**EGM_05654 (Met-induced mitochondrial protein) in Macaca fascicularis**

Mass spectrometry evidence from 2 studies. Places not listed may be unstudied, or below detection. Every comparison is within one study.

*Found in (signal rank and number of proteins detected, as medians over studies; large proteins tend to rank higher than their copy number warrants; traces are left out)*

* liver | #290 of 4300 (1 study)
* cerebral cortex | #730 of 5300 (1 study)
* spinal cord | #840 of 5200 (1 study)